== Maco1 Macoilin, Mus musculus ==

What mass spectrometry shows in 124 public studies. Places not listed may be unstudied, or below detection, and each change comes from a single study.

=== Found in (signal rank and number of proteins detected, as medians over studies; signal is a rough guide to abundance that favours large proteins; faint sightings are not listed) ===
- MH22a cells [no. 2200 of 6300 (1 study)]
- KP-1 cells [no. 1900 of 3600 (1 study)]
- Neuro-2a cells [no. 2700 of 7200 (2 studies, 1000 to 4400)]
- spermatocytes [no. 2800 of 7000 (1 study)]
- marginal zone B cells [no. 2400 of 4900 (1 study)]
- splenic marginal zone B cells [no. 2400 of 4900 (1 study)]
- spermatogonia [no. 2600 of 5900 (2 studies, 2500 to 2700)]
- striatum [no. 3200 of 8300 (2 studies, 2800 to 3600)]
- cortical neurons [no. 2900 of 6500 (4 studies, 1900 to 4100)]
- NIH-3T3 cells [no. 2900 of 6200 (2 studies, 2800 to 3000)]
- late 2-cell embryo [no. 2800 of 5200 (2 studies, 2600 to 3000)]
- MII oocytes [no. 2800 of 5200 (2 studies, 2100 to 3400)]
- cardiac outflow tract [no. 3200 of 6200 (1 study)]
- colon epithelial cells [no. 3400 of 7300 (2 studies, 3100 to 3800)]
- B cells [no. 3500 of 7500 (1 study)]
- lymph node T cells [no. 3600 of 7000 (1 study)]
- colon epithelium (Mus musculus with Citrobacter rodentium) [no. 3400 of 6300 (1 study)]
- hippocampal neurons [no. 3900 of 8000 (1 study)]
- MIN6 cells [no. 4000 of 8300 (1 study)]
- Th17 cells [no. 3400 of 6000 (1 study)]
- kidney [no. 4300 of 9200 (2 studies, 3500 to 5000)]
- CD8+ T cells [no. 3900 of 7800 (2 studies, 3800 to 4000)]
- embryo head [no. 3800 of 7400 (1 study)]
- embryonic stem cells [no. 3500 of 5900 (8 studies, middle half 3200 to 3700)]
- late 1-cell embryo [no. 3300 of 5200 (2 studies, 3200 to 3400)]
- forebrain excitatory neurons [no. 3200 of 4700 (1 study)]
- pancreatic islets [no. 4300 of 8400 (3 studies, 3500 to 4400)]
- liver [no. 3900 of 6800 (14 studies, middle half 3700 to 4400)]
- pancreas [no. 4100 of 7400 (2 studies)]
- subcutaneous adipose tissue [no. 4500 of 8700 (1 study)]
- testis [no. 4500 of 8600 (3 studies, 2300 to 6900)]
- embryonic cerebral cortex [no. 3800 of 6200 (2 studies, 3000 to 4600)]
- E0771 cells [no. 3800 of 6000 (1 study)]
- bone marrow-derived macrophages [no. 4100 of 7000 (2 studies, 3800 to 4400)]
- round spermatids [no. 4100 of 7000 (1 study)]
- visceral adipose tissue [no. 4700 of 8700 (1 study)]
- brown adipose tissue [no. 4500 of 7900 (1 study)]
- brain [no. 4900 of 9400 (3 studies, 4600 to 5800)]
- heart [no. 4000 of 6000 (1 study)]
- lung fibroblasts [no. 4300 of 7100 (1 study)]
- podocytes [no. 4500 of 7400 (1 study)]
- retina [no. 4500 of 7300 (3 studies, 3100 to 5100)]
- CGR8 cells [no. 4100 of 6000 (1 study)]
- immortalized bone marrow-derived macrophages [no. 4200 of 6300 (1 study)]
- colon [no. 5200 of 9400 (2 studies, 4700 to 5700)]
- dorsal root ganglion [no. 4800 of 7900 (3 studies, 2700 to 5200)]
- RAW264.7 cells [no. 4200 of 6200 (1 study)]
- blood progenitor cells [no. 4900 of 8300 (1 study)]
- tenocytes [no. 4300 of 6200 (1 study)]
- mammary xenograft tumor (Homo sapiens with Mus musculus) [no. 4900 of 8100 (1 study)]
- hepatoma cells [no. 5000 of 8600 (1 study)]
- primary neurons [no. 5200 of 9200 (1 study)]
- hepatocytes [no. 4400 of 6600 (3 studies, 2300 to 5200)]
- embryonic fibroblasts [no. 4700 of 7500 (4 studies, 2700 to 5700)]
- B16-F10 cells [no. 5200 of 7400 (1 study)]
- glomeruli [no. 6200 of 9700 (1 study)]
- thalamus [no. 5900 of 8800 (1 study)]

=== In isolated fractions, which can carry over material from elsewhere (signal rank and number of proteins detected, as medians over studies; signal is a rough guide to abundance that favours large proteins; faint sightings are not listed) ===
- cerebral cortex, cytosol [no. 2200 of 8200 (1 study)]
- cerebral cortex, synaptosomes [no. 2400 of 8100 (1 study)]

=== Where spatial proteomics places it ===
- endoplasmic reticulum [cortical neurons, primary neurons]
- endoplasmic reticulum and golgi apparatus [E14TG2a cells]

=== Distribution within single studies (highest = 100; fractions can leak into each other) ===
- fractions of neural stem cells: cytosol 100, whole 75, nucleus 34

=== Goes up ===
- primary B cells from mouse lymph nodes | activated vs naive | quantified only in Activated control (n=3)
- B cells purified from lymph nodes of adult C57BL/6 mice | anti-CD40 + IL-4 (40 h) vs naive | 6.5-fold (n=3)
- B cells purified from lymph nodes of adult C57BL/6 mice | anti-IgM + anti-CD40 (40 h) vs naive | 2.7-fold (n=3)
- B cells purified from lymph nodes of adult C57BL/6 mice | anti-IgM + anti-CD40 + IL-4 (40 h) vs naive | 4.2-fold (n=3)
- B cells purified from lymph nodes of adult C57BL/6 mice | anti-IgM + IL-4 (40 h) vs naive | 6.3-fold (n=3)
- primary CD4+ T cells from mice transduced with an empty vector | CD3/CD28 activation for 48 h vs non-stimulated, empty vector | 1.5-fold (n=4)
- CD8+ T cells from wild-type mice | CD3/CD28 stimulation for 48 h vs not stimulated, Foxk1 knockout | 1.8-fold (n=4)
- EpCAM+ colonic epithelial cells sorted from distal colon of C57BL/6 mice | CRM12 C. rodentium-attached cells (6 dpi) vs uninfected | 1.4-fold (n=3)
- in vitro activated cytotoxic T lymphocytes from mouse, maintained in IL-2 | Usp30 knockout vs wild type, both restimulated with anti-CD3 for 4.5 h plus cycloheximide | 1.5-fold (n=4)
- mouse embryonic stem cells (E14TG2a) differentiated towards epiblast-like cells | 48 h of epiblast-like cell induction vs untreated | 2.5-fold (n=4)
- mouse embryonic stem cells (E14TG2a) differentiated towards epiblast-like cells | 72 h of epiblast-like cell induction vs untreated | 1.6-fold (n=4)
- immortalized adult-derived mouse microglial (IMG) cells | interleukin-4 (24 h) vs untreated, in wild type cells | 1.9-fold (n=3)
- immortalized adult-derived mouse microglial (IMG) cells | LPS (24 h) vs untreated, in Kdm5b knockout cells | 1.9-fold (n=3)
- intestinal epithelial cells isolated from the colon of mice | wild-type Citrobacter rodentium infection vs uninfected | 1.4-fold (n=2)
- cultured mouse keratinocytes co-cultured with dermal fibroblasts | Foxn1 overexpression vs GFP control, both in normoxia | 1.7-fold
- cultured mouse keratinocytes co-cultured with dermal fibroblasts | Foxn1 overexpression vs GFP control, both in hypoxia | 4.2-fold
- cultured primary mouse mast cells | IL-4 vs untreated | 1.6-fold (n=4)
- cultured primary mouse mast cells | IL-4 and IL-33 vs untreated | 1.8-fold (n=4)
- cultured primary mouse mast cells | IgE, IL-4 and IL-33 vs untreated | 1.5-fold (n=4)
- mouse MBEC4 brain microvascular endothelial cells | low arginine vs normal arginine medium, both with GCN2iB | 1.6-fold (n=3)
- sorted male germ cells from mouse testis | zygotene vs leptotene spermatocytes | 1.7-fold (n=3)
- subcutaneous white adipose tissue of male C57BL/6J mice | cold (5 °C) vs thermoneutral (30 °C), 3 weeks | 1.8-fold (n=5)
- testes of adult mice | Mov10l1 conditional knockout vs littermate control | 3.4-fold (n=5)

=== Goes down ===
- splenic CD23+ B cells from mice, purified and stimulated in vitro | TLR9 ligand added vs none, in wild-type B cells stimulated with anti-IgM and anti-CD40 | 1.4-fold (n=4)
- splenic CD23+ B cells from mice, purified and stimulated in vitro | TLR9 ligand added vs none, in Rock1 knockout B cells stimulated with anti-IgM and anti-CD40 | 1.4-fold (n=4)
- oocyte-like cells (mini-oocytes) induced in culture from mouse embryonic stem cells vs fully grown oocytes collected from ovaries of mice | 8F mini-oocytes (day 21) vs in vivo fully grown oocytes | 1.7-fold (n=3)
- sciatic nerve of C57BL/6J mice | 14-week-old vs 4-week-old females | quantified only in female 4 wk (n=3)
- sorted male germ cells from mouse testis | early pachytene vs zygotene spermatocytes | 1.7-fold (n=3)

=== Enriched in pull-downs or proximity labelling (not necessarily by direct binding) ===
- streptavidin pull-downs of biotinylated proteins from isolated cortical blood vessels of adult mice with astrocyte-specific AAV expression | astrocyte TurboID endfoot pull-down vs tdTomato control pull-down, both PBS-injected | quantified only in TurboID PBS (n=3)
- streptavidin pull-downs of biotinylated proteins from isolated cortical blood vessels of adult mice with astrocyte-specific AAV expression | astrocyte TurboID endfoot pull-down vs tdTomato control pull-down, both LPS-injected | quantified only in TurboID LPS (n=3)
- streptavidin pull-downs from L3-L5 dorsal root ganglia of adult mice fed biotin water | Advillin-Cre TurboID vs Cre-negative control, both given biotin water | 12-fold (n=8)
- co-immunoprecipitations from mouse N2A cells expressing HA-tagged human SFPQ variants or empty vector | altSFPQ pull-down vs empty vector | 2-fold (n=4)
- co-immunoprecipitations from mouse N2A cells expressing HA-tagged human SFPQ variants or empty vector | NLS-truncated SFPQ pull-down vs empty vector, both under oxidative stress | 2-fold (n=4)
- streptavidin pull-downs of APEX2-biotinylated proteins from the striatum of adult mice with Anxa1-Cre-targeted dopamine axons | Anxa1-Cre APEX2 pull-down vs Cre-negative control, Lrrk2 G2019S vehicle | quantified only in G2019S vehicle (n=3)
- streptavidin pull-downs of APEX2-biotinylated proteins from the substantia nigra pars compacta of adult mice with Anxa1-Cre-targeted dopamine neurons | Anxa1-Cre APEX2 pull-down vs Cre-negative control, Lrrk2 G2019S vehicle | quantified only in G2019S vehicle (n=3)

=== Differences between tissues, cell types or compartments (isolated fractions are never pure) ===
- Mus musculus nuclear extract | kidney vs liver, ZT4 | 1.5-fold lower (n=3)
- Mus musculus nuclear extract | kidney vs liver, ZT10 | 2.2-fold lower (n=3)
- Mus musculus nuclear extract | lung vs liver, ZT7 | 1.5-fold lower (n=3)
- Mus musculus nuclear extract | lung vs liver, ZT10 | 2-fold lower (n=3)
- mouse neural stem cells | nucleus vs whole cell input | 2.2-fold lower (n=4)
- mouse neural stem cells | nucleus vs cytosol | 2.8-fold lower (n=4)

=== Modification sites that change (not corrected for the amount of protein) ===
- S244 phosphorylation (Q7TQE6): isolated pancreatic islets of mice | norepinephrine (30 min) vs untreated | 2-fold lower (n=3)
- S305 phosphorylation (Q7TQE6): 3T3-L1 adipocytes differentiated in culture from fibroblasts | BCNU and auranofin (2 h) vs untreated, both stimulated with insulin | 1.9-fold lower (n=4)
- S305 phosphorylation (Q7TQE6): cortex of 4-6 week-old mice | TrkC D240A;D242A knock-in vs wild type | 1.4-fold higher (n=4)
- S305 phosphorylation (Q7TQE6): ULK1/ULK2 double knockout mouse embryonic fibroblasts | human ULK1 re-expression vs vector control, both starved in HBSS | 4.7-fold higher (n=5)
- S305 phosphorylation (Q7TQE6): cultured hippocampal neurons from mouse embryos (DIV21) | high KCl (56 mM, 5 min) vs low KCl (5.6 mM, 5 min) | 2-fold lower (n=4)
- S331 phosphorylation (Q7TQE6): mouse Ba/F3 pro-B cells expressing JAK2 V617F | MEK inhibitor vs DMSO | 2.2-fold higher (n=4)
- S331 phosphorylation (Q7TQE6): mouse NIH3T3 cell clones stably expressing human Erk1 | day 3 vs day 1 after plating, wild-type Erk1 | 14-fold lower (n=3)
- S331 phosphorylation (Q7TQE6): mouse NIH3T3 cell clones stably expressing human Erk1 | day 3 vs day 1 after plating, Erk1 R84H | 9-fold lower (n=3)
- S332 phosphorylation (Q7TQE6): mouse 3T3-L1 adipocytes differentiated in culture | dexamethasone vs untreated, both insulin-stimulated | 2.1-fold lower (n=4)
- S332 phosphorylation (Q7TQE6): mouse 3T3-L1 adipocytes differentiated in culture | dexamethasone vs untreated, both unstimulated | 2-fold lower (n=4)
- S332 phosphorylation (Q7TQE6): mouse Ba/F3 pro-B cells expressing JAK2 | JAK2 V617F vs wild-type JAK2, both untreated | 2.1-fold higher (n=4)
- S332 phosphorylation (Q7TQE6): ULK1/ULK2 double knockout mouse embryonic fibroblasts | HBSS starvation (1 h) vs fed DMEM, in ULK1-re-expressing cells | 1.5-fold lower (n=5)
- S332 phosphorylation (Q7TQE6): mouse embryonic stem cells (E14TG2a) differentiated towards epiblast-like cells | 72 h of epiblast-like cell induction vs untreated | 1.9-fold higher (n=4)